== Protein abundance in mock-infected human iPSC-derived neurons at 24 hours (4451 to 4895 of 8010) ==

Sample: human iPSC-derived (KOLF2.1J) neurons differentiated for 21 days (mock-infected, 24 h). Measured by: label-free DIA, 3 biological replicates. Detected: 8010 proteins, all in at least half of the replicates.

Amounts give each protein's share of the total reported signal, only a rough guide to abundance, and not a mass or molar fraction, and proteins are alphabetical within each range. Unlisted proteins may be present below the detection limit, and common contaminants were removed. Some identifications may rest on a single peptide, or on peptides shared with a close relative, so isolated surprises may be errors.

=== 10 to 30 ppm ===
gene	protein_name	organism
AADAT	Kynurenine/alpha-aminoadipate aminotransferase, mitochondrial	Homo sapiens
AAR2	Protein AAR2 homolog	Homo sapiens
ABLIM3	Actin-binding LIM protein 3	Homo sapiens
ACAP2	Arf-GAP with coiled-coil, ANK repeat and PH domain-containing protein 2	Homo sapiens
ACOX3	Peroxisomal acyl-coenzyme A oxidase 3	Homo sapiens
ADAM9	Disintegrin and metalloproteinase domain-containing protein 9	Homo sapiens
ADARB1	Double-stranded RNA-specific editase 1	Homo sapiens
ADCY6	Adenylate cyclase type 6	Homo sapiens
AKAP10	A-kinase anchor protein 10, mitochondrial	Homo sapiens
AKAP8	A-kinase anchor protein 8	Homo sapiens
ALG3	Dol-P-Man:Man(5)GlcNAc(2)-PP-Dol alpha-1,3-mannosyltransferase	Homo sapiens
ALG8	Dolichyl pyrophosphate Glc1Man9GlcNAc2 alpha-1,3-glucosyltransferase	Homo sapiens
AMIGO1	Amphoterin-induced protein 1	Homo sapiens
AMN1	Protein AMN1 homolog	Homo sapiens
ANAPC2	Anaphase-promoting complex subunit 2	Homo sapiens
ANAPC5	Anaphase-promoting complex subunit 5	Homo sapiens
ANK1	Ankyrin-1	Homo sapiens
ANO10	Anoctamin-10	Homo sapiens
AQR	RNA helicase aquarius	Homo sapiens
ARHGAP17	Rho GTPase-activating protein 17	Homo sapiens
ARID3A	AT-rich interactive domain-containing protein 3A	Homo sapiens
ATF7IP	Activating transcription factor 7-interacting protein 1	Homo sapiens
ATG101	Autophagy-related protein 101	Homo sapiens
BCL2L1	Bcl-2-like protein 1	Homo sapiens
BMPR2	Bone morphogenetic protein receptor type-2	Homo sapiens
BNIP1	Vesicle transport protein SEC20	Homo sapiens
BOP1	Ribosome biogenesis protein BOP1	Homo sapiens
BRK1	Protein BRICK1	Homo sapiens
BTN2A1	Butyrophilin subfamily 2 member A1	Homo sapiens
C11orf98	Uncharacterized protein C11orf98	Homo sapiens
C5orf22	UPF0489 protein C5orf22	Homo sapiens
C6orf136	Uncharacterized protein C6orf136	Homo sapiens
CBLN1	Cerebellin-1	Homo sapiens
CBX8	Chromobox protein homolog 8	Homo sapiens
CDH10	Cadherin-10	Homo sapiens
CDK7	Cyclin-dependent kinase 7	Homo sapiens
CEBPZ	CCAAT/enhancer-binding protein zeta	Homo sapiens
CFAP298	Cilia- and flagella-associated protein 298	Homo sapiens
CGGBP1	CGG triplet repeat-binding protein 1	Homo sapiens
CHKA	Choline kinase alpha	Homo sapiens
CHL1	Neural cell adhesion molecule L1-like protein	Homo sapiens
CHP1	Calcineurin B homologous protein 1	Homo sapiens
CIAO2B	Cytosolic iron-sulfur assembly component 2B	Homo sapiens
CLCC1	Chloride channel CLIC-like protein 1	Homo sapiens
CLN5	Bis(monoacylglycero)phosphate synthase CLN5	Homo sapiens
CNNM4	Metal transporter CNNM4	Homo sapiens
CNOT9	CCR4-NOT transcription complex subunit 9	Homo sapiens
CNTN4	Contactin-4	Homo sapiens
COA3	Cytochrome c oxidase assembly factor 3 homolog, mitochondrial	Homo sapiens
COG8	Conserved oligomeric Golgi complex subunit 8	Homo sapiens
COQ6	Ubiquinone biosynthesis monooxygenase COQ6, mitochondrial	Homo sapiens
CREBBP	CREB-binding protein	Homo sapiens
CSTPP1	Centriolar satellite-associated tubulin polyglutamylase complex regulator 1	Homo sapiens
CTCF	Transcriptional repressor CTCF	Homo sapiens
CTU2	Cytoplasmic tRNA 2-thiolation protein 2	Homo sapiens
CYB5R4	Cytochrome b5 reductase 4	Homo sapiens
CYTH1	Cytohesin-1	Homo sapiens
DAG1	Dystroglycan 1	Homo sapiens
DBR1	Lariat debranching enzyme	Homo sapiens
DCP2	m7GpppN-mRNA hydrolase	Homo sapiens
DDB2	DNA damage-binding protein 2	Homo sapiens
DDX24	ATP-dependent RNA helicase DDX24	Homo sapiens
DDX27	Probable ATP-dependent RNA helicase DDX27	Homo sapiens
DDX3Y	ATP-dependent RNA helicase DDX3Y	Homo sapiens
DDX47	Probable ATP-dependent RNA helicase DDX47	Homo sapiens
DDX49	Probable ATP-dependent RNA helicase DDX49	Homo sapiens
DDX50	ATP-dependent RNA helicase DDX50	Homo sapiens
DDX56	Probable ATP-dependent RNA helicase DDX56	Homo sapiens
DGKA	Diacylglycerol kinase alpha	Homo sapiens
DHRS13	Dehydrogenase/reductase SDR family member 13	Homo sapiens
DHX16	Pre-mRNA-splicing factor ATP-dependent RNA helicase DHX16	Homo sapiens
DMAP1	DNA methyltransferase 1-associated protein 1	Homo sapiens
DMWD	Dystrophia myotonica WD repeat-containing protein	Homo sapiens
DNAJC16	DnaJ homolog subfamily C member 16	Homo sapiens
DNAJC17	DnaJ homolog subfamily C member 17	Homo sapiens
DNAJC30	DnaJ homolog subfamily C member 30, mitochondrial	Homo sapiens
DPAGT1	UDP-N-acetylglucosamine--dolichyl-phosphate N-acetylglucosaminephosphotransferase	Homo sapiens
DPY19L3	Protein C-mannosyl-transferase DPY19L3	Homo sapiens
DTD2	D-aminoacyl-tRNA deacylase 2	Homo sapiens
DVL2/DVL3	Segment polarity protein dishevelled homolog DVL-2	Homo sapiens
DYRK1B	Dual specificity tyrosine-phosphorylation-regulated kinase 1B	Homo sapiens
ECI2	Enoyl-CoA delta isomerase 2	Homo sapiens
EIF1AD	Probable RNA-binding protein EIF1AD	Homo sapiens
EIF1AY	Eukaryotic translation initiation factor 1A, Y-chromosomal	Homo sapiens
EIF4E3	Eukaryotic translation initiation factor 4E type 3	Homo sapiens
ELAC2	Zinc phosphodiesterase ELAC protein 2	Homo sapiens
ELOF1	Transcription elongation factor 1 homolog	Homo sapiens
ENDOG	Endonuclease G, mitochondrial	Homo sapiens
ENSA	Alpha-endosulfine	Homo sapiens
ENY2	Transcription and mRNA export factor ENY2	Homo sapiens
ERCC2	General transcription and DNA repair factor IIH helicase subunit XPD	Homo sapiens
ERGIC2	Endoplasmic reticulum-Golgi intermediate compartment protein 2	Homo sapiens
EXOSC5	Exosome complex component RRP46	Homo sapiens
EXOSC6	Exosome complex component MTR3	Homo sapiens
EXOSC7	Exosome complex component RRP42	Homo sapiens
FAM110B	Protein FAM110B	Homo sapiens
FAM120A	Constitutive coactivator of PPAR-gamma-like protein 1	Homo sapiens
FAM171A1	Protein FAM171A1	Homo sapiens
FAR2	Fatty acyl-CoA reductase 2	Homo sapiens
FASTKD5	FAST kinase domain-containing protein 5, mitochondrial	Homo sapiens
FBLN1	Fibulin-1	Homo sapiens
FBXO3	F-box only protein 3	Homo sapiens
FBXW2	F-box/WD repeat-containing protein 2	Homo sapiens
FGD1	FYVE, RhoGEF and PH domain-containing protein 1	Homo sapiens
FKBP1B	Peptidyl-prolyl cis-trans isomerase FKBP1B	Homo sapiens
FLVCR1	Choline/ethanolamine transporter FLVCR1	Homo sapiens
FRMD5	FERM domain-containing protein 5	Homo sapiens
FUBP3	Far upstream element-binding protein 3	Homo sapiens
FZD2/FZD7	Frizzled-2	Homo sapiens
FZD3	Frizzled-3	Homo sapiens
GABRG2	Gamma-aminobutyric acid receptor subunit gamma-2	Homo sapiens
GAREM1	GRB2-associated and regulator of MAPK protein 1	Homo sapiens
GATAD2B	Transcriptional repressor p66-beta	Homo sapiens
GDNF	Glial cell line-derived neurotrophic factor	Homo sapiens
GDPD5	Glycerophosphodiester phosphodiesterase domain-containing protein 5	Homo sapiens
GFM2	Ribosome-releasing factor 2, mitochondrial	Homo sapiens
GLTP	Glycolipid transfer protein	Homo sapiens
GNG12	Guanine nucleotide-binding protein G(I)/G(S)/G(O) subunit gamma-12	Homo sapiens
GNG4	Guanine nucleotide-binding protein G(I)/G(S)/G(O) subunit gamma-4	Homo sapiens
GPCPD1	Glycerophosphocholine phosphodiesterase GPCPD1	Homo sapiens
GPKOW	G-patch domain and KOW motifs-containing protein	Homo sapiens
GPN1	GPN-loop GTPase 1	Homo sapiens
GREB1	Protein GREB1	Homo sapiens
GRIA3	Glutamate receptor 3	Homo sapiens
GRIK2	Glutamate receptor ionotropic, kainate 2	Homo sapiens
GRM8/GRM7	Metabotropic glutamate receptor 8	Homo sapiens
GTF3C3	General transcription factor 3C polypeptide 3	Homo sapiens
GUCY1A2	Guanylate cyclase soluble subunit alpha-2	Homo sapiens
HEBP1	Heme-binding protein 1	Homo sapiens
HLA-B/HLA-A	HLA class I histocompatibility antigen, B alpha chain	Homo sapiens
IBA57	Iron-sulfur cluster assembly factor IBA57, mitochondrial	Homo sapiens
ICMT	Protein-S-isoprenylcysteine O-methyltransferase	Homo sapiens
IFT140	Intraflagellar transport protein 140 homolog	Homo sapiens
IL17RD	Interleukin-17 receptor D	Homo sapiens
IMP3	U3 small nucleolar ribonucleoprotein protein IMP3	Homo sapiens
INTS11	Integrator complex subunit 11	Homo sapiens
IRAK1	Interleukin-1 receptor-associated kinase 1	Homo sapiens
IRF2BP1	Interferon regulatory factor 2-binding protein 1	Homo sapiens
JAKMIP1	Janus kinase and microtubule-interacting protein 1	Homo sapiens
JUND	Transcription factor JunD	Homo sapiens
KCNH2/KCNH6	Voltage-gated inwardly rectifying potassium channel KCNH2	Homo sapiens
KCNMA1	Calcium-activated potassium channel subunit alpha-1	Homo sapiens
KCTD10	BTB/POZ domain-containing adapter for CUL3-mediated RhoA degradation protein 3	Homo sapiens
KDM4B	Lysine-specific demethylase 4B	Homo sapiens
KIRREL1	Kin of IRRE-like protein 1	Homo sapiens
KLHL26	Kelch-like protein 26	Homo sapiens
KTI12	Protein KTI12 homolog	Homo sapiens
LAMB1	Laminin subunit beta-1	Homo sapiens
LAMTOR1	Ragulator complex protein LAMTOR1	Homo sapiens
LARP6	La-related protein 6	Homo sapiens
LARP7	La-related protein 7	Homo sapiens
LCOR	Ligand-dependent corepressor	Homo sapiens
LDB3	LIM domain-binding protein 3	Homo sapiens
LEMD3	Inner nuclear membrane protein Man1	Homo sapiens
LIMD2	LIM domain-containing protein 2	Homo sapiens
LONP2	Lon protease homolog 2, peroxisomal	Homo sapiens
LRCH4	Leucine-rich repeat and calponin homology domain-containing protein 4	Homo sapiens
LRRC14	Leucine-rich repeat-containing protein 14	Homo sapiens
LRRC8C	Volume-regulated anion channel subunit LRRC8C	Homo sapiens
LRWD1	Leucine-rich repeat and WD repeat-containing protein 1	Homo sapiens
LY6H	Lymphocyte antigen 6H	Homo sapiens
LYRM1	LYR motif-containing protein 1	Homo sapiens
LYST	Lysosomal-trafficking regulator	Homo sapiens
LZIC	Protein LZIC	Homo sapiens
MAEA	E3 ubiquitin-protein transferase MAEA	Homo sapiens
MAN2B1	Lysosomal alpha-mannosidase	Homo sapiens
MAN2B2	Epididymis-specific alpha-mannosidase	Homo sapiens
MAZ	Myc-associated zinc finger protein	Homo sapiens
MEAF6	Chromatin modification-related protein MEAF6	Homo sapiens
MED1	Mediator of RNA polymerase II transcription subunit 1	Homo sapiens
MED24	Mediator of RNA polymerase II transcription subunit 24	Homo sapiens
MIA3	Transport and Golgi organization protein 1 homolog	Homo sapiens
MINDY1	Ubiquitin carboxyl-terminal hydrolase MINDY-1	Homo sapiens
MKRN2	E3 ubiquitin-protein ligase makorin-2	Homo sapiens
MMAA	Methylmalonic aciduria type A protein, mitochondrial	Homo sapiens
MON1A	Vacuolar fusion protein MON1 homolog A	Homo sapiens
MON1B	Vacuolar fusion protein MON1 homolog B	Homo sapiens
MORC3	MORC family CW-type zinc finger protein 3	Homo sapiens
MRM3	rRNA methyltransferase 3, mitochondrial	Homo sapiens
MRPL12	Large ribosomal subunit protein bL12m	Homo sapiens
MRPL33	Large ribosomal subunit protein bL33m	Homo sapiens
MRPL35	Large ribosomal subunit protein bL35m	Homo sapiens
MRPL49	Large ribosomal subunit protein mL49	Homo sapiens
MRPS12	Small ribosomal subunit protein uS12m	Homo sapiens
MTARC1	Mitochondrial amidoxime-reducing component 1	Homo sapiens
MTCL2	Microtubule cross-linking factor 2	Homo sapiens
MTMR14	Phosphatidylinositol-3,5-bisphosphate 3-phosphatase MTMR14	Homo sapiens
MTX3	Metaxin-3	Homo sapiens
MYO9A	Unconventional myosin-IXa	Homo sapiens
N4BP1	NEDD4-binding protein 1	Homo sapiens
NAA20	N-alpha-acetyltransferase 20	Homo sapiens
NCEH1	Neutral cholesterol ester hydrolase 1	Homo sapiens
NDRG2	Protein NDRG2	Homo sapiens
NDUFAF5	Arginine-hydroxylase NDUFAF5, mitochondrial	Homo sapiens
NDUFAF7	Protein arginine methyltransferase NDUFAF7, mitochondrial	Homo sapiens
NEC1	Nuclear egress protein 1	Varicella-zoster virus
NEK7	Serine/threonine-protein kinase Nek7	Homo sapiens
NEK9	Serine/threonine-protein kinase Nek9	Homo sapiens
NEUROG2	Neurogenin-2	Homo sapiens
NKRF	NF-kappa-B-repressing factor	Homo sapiens
NKX6-1	Homeobox protein Nkx-6.1	Homo sapiens
NLE1	Notchless protein homolog 1	Homo sapiens
NOC2L	Nucleolar complex protein 2 homolog	Homo sapiens
NOL6	Nucleolar protein 6	Homo sapiens
NPEPL1	Probable aminopeptidase NPEPL1	Homo sapiens
NPM3	Nucleoplasmin-3	Homo sapiens
NPR2	Atrial natriuretic peptide receptor 2	Homo sapiens
NPTX2	Neuronal pentraxin-2	Homo sapiens
NSA2	Ribosome biogenesis protein NSA2 homolog	Homo sapiens
NSD2	Histone-lysine N-methyltransferase NSD2	Homo sapiens
NSG1	Neuronal vesicle trafficking-associated protein 1	Homo sapiens
NTF3	Neurotrophin-3	Homo sapiens
NUCB1	Nucleobindin-1	Homo sapiens
NUDT10	Diphosphoinositol polyphosphate phosphohydrolase 3-alpha	Homo sapiens
NUDT9	ADP-ribose pyrophosphatase, mitochondrial	Homo sapiens
NUP58	Nucleoporin p58/p45	Homo sapiens
NXT1/NXT2	NTF2-related export protein 1	Homo sapiens
NYAP1	Neuronal tyrosine-phosphorylated phosphoinositide-3-kinase adapter 1	Homo sapiens
OLFM3	Noelin-3	Homo sapiens
OPHN1	Oligophrenin-1	Homo sapiens
ORMDL3	ORM1-like protein 3	Homo sapiens
OSBPL7	Oxysterol-binding protein-related protein 7	Homo sapiens
OTUD6B	Deubiquitinase OTUD6B	Homo sapiens
PARG	Poly(ADP-ribose) glycohydrolase	Homo sapiens
PARL	Presenilin-associated rhomboid-like protein, mitochondrial	Homo sapiens
PCID2	PCI domain-containing protein 2	Homo sapiens
PCM1	Pericentriolar material 1 protein	Homo sapiens
PDK3	[Pyruvate dehydrogenase (acetyl-transferring)] kinase isozyme 3, mitochondrial	Homo sapiens
PDS5A	Sister chromatid cohesion protein PDS5 homolog A	Homo sapiens
PDZD11	PDZ domain-containing protein 11	Homo sapiens
PEX16	Peroxisomal membrane protein PEX16	Homo sapiens
PHC2	Polyhomeotic-like protein 2	Homo sapiens
PHETA1	Sesquipedalian-1	Homo sapiens
PHOX2A/PHOX2B	Paired mesoderm homeobox protein 2A	Homo sapiens
PIH1D1	PIH1 domain-containing protein 1	Homo sapiens
PJA2	E3 ubiquitin-protein ligase Praja-2	Homo sapiens
PLPPR2	Phospholipid phosphatase-related protein type 2	Homo sapiens
PNKP	Bifunctional polynucleotide phosphatase/kinase	Homo sapiens
PNO1	RNA-binding protein PNO1	Homo sapiens
POLG2	DNA polymerase subunit gamma-2	Homo sapiens
POLR1D	DNA-directed RNA polymerases I and III subunit RPAC2	Homo sapiens
POLR2L	DNA-directed RNA polymerases I, II, and III subunit RPABC5	Homo sapiens
PPIE	Peptidyl-prolyl cis-trans isomerase E	Homo sapiens
PPP1R14B	Protein phosphatase 1 regulatory subunit 14B	Homo sapiens
PPP1R2	Protein phosphatase inhibitor 2	Homo sapiens
PRCC	Proline-rich protein PRCC	Homo sapiens
PRPF39	Pre-mRNA-processing factor 39	Homo sapiens
PSMG3	Proteasome assembly chaperone 3	Homo sapiens
PTOV1/MED25	Prostate tumor-overexpressed gene 1 protein	Homo sapiens
PTPMT1	Phosphatidylglycerophosphatase and protein-tyrosine phosphatase 1	Homo sapiens
PTPN2	Tyrosine-protein phosphatase non-receptor type 2	Homo sapiens
PTPRJ	Receptor-type tyrosine-protein phosphatase eta	Homo sapiens
PTPRN2	Receptor-type tyrosine-protein phosphatase N2	Homo sapiens
PTPRU	Receptor-type tyrosine-protein phosphatase U	Homo sapiens
PUM2	Pumilio homolog 2	Homo sapiens
PUS7	Pseudouridylate synthase 7 homolog	Homo sapiens
PXK	PX domain-containing protein kinase-like protein	Homo sapiens
PYCR3	Pyrroline-5-carboxylate reductase 3	Homo sapiens
QRSL1	Glutamyl-tRNA(Gln) amidotransferase subunit A, mitochondrial	Homo sapiens
RAB27B	Ras-related protein Rab-27B	Homo sapiens
RAB32	Ras-related protein Rab-32	Homo sapiens
RAB39A	Ras-related protein Rab-39A	Homo sapiens
RAB3IP	Rab-3A-interacting protein	Homo sapiens
RASA3	Ras GTPase-activating protein 3	Homo sapiens
RBFOX3	RNA binding protein fox-1 homolog 3	Homo sapiens
RC3H1	Roquin-1	Homo sapiens
RCL1	RNA 3'-terminal phosphate cyclase-like protein	Homo sapiens
RFC4	Replication factor C subunit 4	Homo sapiens
RFC5	Replication factor C subunit 5	Homo sapiens
RNF220	E3 ubiquitin-protein ligase RNF220	Homo sapiens
RNF31	E3 ubiquitin-protein ligase RNF31	Homo sapiens
RPL7L1	Ribosomal protein uL30-like	Homo sapiens
RRM2B	Ribonucleoside-diphosphate reductase subunit M2 B	Homo sapiens
RRP1	Ribosomal RNA processing protein 1 homolog A	Homo sapiens
RRP9	U3 small nucleolar RNA-interacting protein 2	Homo sapiens
RSPRY1	RING finger and SPRY domain-containing protein 1	Homo sapiens
RWDD4	RWD domain-containing protein 4	Homo sapiens
S100A10	Protein S100-A10	Homo sapiens
SAMD4B	Protein Smaug homolog 2	Homo sapiens
SANBR	SANT and BTB domain regulator of class switch recombination	Homo sapiens
SARAF	Store-operated calcium entry-associated regulatory factor	Homo sapiens
SAXO2	Stabilizer of axonemal microtubules 2	Homo sapiens
SBNO1	Protein strawberry notch homolog 1	Homo sapiens
SCAF1	Splicing factor, arginine/serine-rich 19	Homo sapiens
SCAF4	SR-related and CTD-associated factor 4	Homo sapiens
SCPEP1	Retinoid-inducible serine carboxypeptidase	Homo sapiens
SDF2L1	Stromal cell-derived factor 2-like protein 1	Homo sapiens
SEC22A	Vesicle-trafficking protein SEC22a	Homo sapiens
SERAC1	Protein SERAC1	Homo sapiens
SETDB1	Histone-lysine N-methyltransferase SETDB1	Homo sapiens
SGPP1	Sphingosine-1-phosphate phosphatase 1	Homo sapiens
SH3GL3	Endophilin-A3	Homo sapiens
SHANK1	SH3 and multiple ankyrin repeat domains protein 1	Homo sapiens
SIAE	Sialate O-acetylesterase	Homo sapiens
SLC16A2	Monocarboxylate transporter 8	Homo sapiens
SLC25A40	Mitochondrial glutathione transporter SLC25A40	Homo sapiens
SLC25A53	Solute carrier family 25 member 53	Homo sapiens
SLC30A7	Zinc transporter 7	Homo sapiens
SLC33A1	Acetyl-coenzyme A transporter 1	Homo sapiens
SLC35B1	Solute carrier family 35 member B1	Homo sapiens
SLC35E1	Solute carrier family 35 member E1	Homo sapiens
SLC35E2B	Solute carrier family 35 member E2B	Homo sapiens
SLC35F1	Solute carrier family 35 member F1	Homo sapiens
SLC41A3	Solute carrier family 41 member 3	Homo sapiens
SLC66A2	Solute carrier family 66 member 2	Homo sapiens
SLC6A17	Sodium-dependent neutral amino acid transporter SLC6A17	Homo sapiens
SMCR8	Guanine nucleotide exchange protein SMCR8	Homo sapiens
SMPD1	Sphingomyelin phosphodiesterase	Homo sapiens
SMUG1	Single-strand selective monofunctional uracil DNA glycosylase	Homo sapiens
SNAP47	Synaptosomal-associated protein 47	Homo sapiens
SNX29	Sorting nexin-29	Homo sapiens
SNX5	Sorting nexin-5	Homo sapiens
SPATS2	Spermatogenesis-associated serine-rich protein 2	Homo sapiens
SPINT2	Kunitz-type protease inhibitor 2	Homo sapiens
SPTBN4	Spectrin beta chain, non-erythrocytic 4	Homo sapiens
SRCAP	Helicase SRCAP	Homo sapiens
STAG2/STAG1	Cohesin subunit SA-2	Homo sapiens
STARD7	StAR-related lipid transfer protein 7, mitochondrial	Homo sapiens
STK25	Serine/threonine-protein kinase 25	Homo sapiens
STX17	Syntaxin-17	Homo sapiens
STX8	Syntaxin-8	Homo sapiens
SUGP1	SURP and G-patch domain-containing protein 1	Homo sapiens
TAPT1	Transmembrane anterior posterior transformation protein 1 homolog	Homo sapiens
TBC1D23	TBC1 domain family member 23	Homo sapiens
TBC1D5	TBC1 domain family member 5	Homo sapiens
TBL1X/TBL1Y/TBL1XR1	F-box-like/WD repeat-containing protein TBL1X	Homo sapiens
TEX2	Testis-expressed protein 2	Homo sapiens
TEX264	Testis-expressed protein 264	Homo sapiens
THOC6	THO complex subunit 6	Homo sapiens
TMEM106B	Transmembrane protein 106B	Homo sapiens
TMEM109	Voltage-gated monoatomic cation channel TMEM109	Homo sapiens
TMEM121B	Transmembrane protein 121B	Homo sapiens
TMEM127	Transmembrane protein 127	Homo sapiens
TMEM177	Transmembrane protein 177	Homo sapiens
TMEM200A	Transmembrane protein 200A	Homo sapiens
TMEM263	Transmembrane protein 263	Homo sapiens
TMEM68	DGAT1/2-independent enzyme synthesizing storage lipids	Homo sapiens
TMPPE	Transmembrane protein with metallophosphoesterase domain	Homo sapiens
TPGS1	Tubulin polyglutamylase complex subunit 1	Homo sapiens
TPST1	Protein-tyrosine sulfotransferase 1	Homo sapiens
TRAF2	TNF receptor-associated factor 2	Homo sapiens
TRIOBP	TRIO and F-actin-binding protein	Homo sapiens
TRIP4	Activating signal cointegrator 1	Homo sapiens
TRMT5	tRNA (guanine(37)-N(1))-methyltransferase	Homo sapiens
TRMT6	tRNA (adenine(58)-N(1))-methyltransferase non-catalytic subunit TRM6	Homo sapiens
TSPYL4	Testis-specific Y-encoded-like protein 4	Homo sapiens
TSPYL5	Testis-specific Y-encoded-like protein 5	Homo sapiens
TTBK2	Tau-tubulin kinase 2	Homo sapiens
TTC9B	Tetratricopeptide repeat protein 9B	Homo sapiens
TUT7	Terminal uridylyltransferase 7	Homo sapiens
TXN2	Thioredoxin, mitochondrial	Homo sapiens
UBAC1	Ubiquitin-associated domain-containing protein 1	Homo sapiens
UBE3C	Ubiquitin-protein ligase E3C	Homo sapiens
UBXN2B	UBX domain-containing protein 2B	Homo sapiens
UPRT	Uracil phosphoribosyltransferase homolog	Homo sapiens
UQCRB	Cytochrome b-c1 complex subunit 7	Homo sapiens
UQCRH	Cytochrome b-c1 complex subunit 6, mitochondrial	Homo sapiens
USE1	Vesicle transport protein USE1	Homo sapiens
USP19	Ubiquitin carboxyl-terminal hydrolase 19	Homo sapiens
UTP4	U3 small nucleolar RNA-associated protein 4 homolog	Homo sapiens
VPS72	Vacuolar protein sorting-associated protein 72 homolog	Homo sapiens
VRK1	Serine/threonine-protein kinase VRK1	Homo sapiens
WASF2	Actin-binding protein WASF2	Homo sapiens
WDR43	WD repeat-containing protein 43	Homo sapiens
XKR6	XK-related protein 6	Homo sapiens
XPO4	Exportin-4	Homo sapiens
XPO6	Exportin-6	Homo sapiens
YIPF6	Protein YIPF6	Homo sapiens
YJU2	Splicing factor YJU2	Homo sapiens
ZC3H14	Zinc finger CCCH domain-containing protein 14	Homo sapiens
ZC3H7A	Zinc finger CCCH domain-containing protein 7A	Homo sapiens
ZCCHC17	Zinc finger CCHC domain-containing protein 17	Homo sapiens
ZDHHC4	Palmitoyltransferase ZDHHC4	Homo sapiens
ZER1	Protein zer-1 homolog	Homo sapiens
ZMAT2	Zinc finger matrin-type protein 2	Homo sapiens
ZNF280D	Zinc finger protein 280D	Homo sapiens
ZNF445	Zinc finger protein 445	Homo sapiens

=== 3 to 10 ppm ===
gene_name	protein
AACS	Acetoacetyl-CoA synthetase
ABHD14B	Putative protein-lysine deacylase ABHD14B
ARHGAP44	Rho GTPase-activating protein 44
ATP4A	Potassium-transporting ATPase alpha chain 1
BLTP3B	Bridge-like lipid transfer protein family member 3B
C2CD2	C2 domain-containing protein 2
CBLL1	E3 ubiquitin-protein ligase Hakai
CHM	Rab proteins geranylgeranyltransferase component A 1
CHUK	Inhibitor of nuclear factor kappa-B kinase subunit alpha
COMMD7	COMM domain-containing protein 7
CYB561	Transmembrane ascorbate-dependent reductase CYB561
DDX54	ATP-dependent RNA helicase DDX54
EPB41L5	Band 4.1-like protein 5
FAAP100	Fanconi anemia core complex-associated protein 100
FAM8A1	Protein FAM8A1
FBXW11	F-box/WD repeat-containing protein 11
FRRS1L	DOMON domain-containing protein FRRS1L
FUT11	GDP-fucose protein O-fucosyltransferase 4
GFRA1	GDNF family receptor alpha-1
GPT2	Alanine aminotransferase 2
HPCAL4	Hippocalcin-like protein 4
LHFPL6	LHFPL tetraspan subfamily member 6 protein
LMBRD2	G-protein coupled receptor-associated protein LMBRD2
MBOAT2	Membrane-bound glycerophospholipid O-acyltransferase 2
MRI1	Methylthioribose-1-phosphate isomerase
NAA16	N-alpha-acetyltransferase 16, NatA auxiliary subunit
NCKAP5L	Nck-associated protein 5-like
NCOA2	Nuclear receptor coactivator 2
NRXN3	Neurexin-3-beta
PAXBP1	PAX3- and PAX7-binding protein 1
PEDS1	Plasmanylethanolamine desaturase 1
PLEKHO1	Pleckstrin homology domain-containing family O member 1
POGLUT2	Protein O-glucosyltransferase 2
POLR1B	DNA-directed RNA polymerase I subunit RPA2
POLR3F	DNA-directed RNA polymerase III subunit RPC6
PPP1R3E	Protein phosphatase 1 regulatory subunit 3E
PURG	Purine-rich element-binding protein gamma
RBM27	RNA-binding protein 27
RELA	Transcription factor p65
SLC35B2	Adenosine 3'-phospho 5'-phosphosulfate transporter 1
SLC36A1	Proton-coupled amino acid transporter 1
SLC6A8	Sodium- and chloride-dependent creatine transporter 1
SMDT1	Essential MCU regulator, mitochondrial
SRSF8	Serine/arginine-rich splicing factor 8
STAMBPL1	AMSH-like protease
STK38L	Serine/threonine-protein kinase 38-like
STS	Steryl-sulfatase
STX10	Syntaxin-10
STX6	Syntaxin-6
SUN1	SUN domain-containing protein 1
SYNE2	Nesprin-2
TBC1D22B	TBC1 domain family member 22B
TFIP11	Tuftelin-interacting protein 11
TMEM120A	Transmembrane protein 120A
TMEM126B	Complex I assembly factor TMEM126B, mitochondrial
TMEM164	Transmembrane protein 164
TMEM181	Transmembrane protein 181
TRIM26	Tripartite motif-containing protein 26
TSEN15	tRNA-splicing endonuclease subunit Sen15
TUB	Tubby protein homolog
TUBGCP4	Gamma-tubulin complex component 4
UBE2A	Ubiquitin-conjugating enzyme E2 A
UBL3	Ubiquitin-like protein 3
USP46	Ubiquitin carboxyl-terminal hydrolase 46
UTP15	U3 small nucleolar RNA-associated protein 15 homolog
WDR12	Ribosome biogenesis protein WDR12
ZFYVE9	Zinc finger FYVE domain-containing protein 9
ZMYM4	Zinc finger MYM-type protein 4